**piwil1 – Piwi-like protein 1, Danio rerio**

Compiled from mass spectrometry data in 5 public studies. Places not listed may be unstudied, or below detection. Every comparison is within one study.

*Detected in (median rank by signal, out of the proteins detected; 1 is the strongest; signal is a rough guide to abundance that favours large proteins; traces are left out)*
testis: rank 24 of 1100 (1 study)
embryo: rank 1400 of 5700 (2 studies, 480 to 2300)
sperm: rank 2200 of 4700 (1 study)
larval trunk: rank 3500 of 6800 (1 study)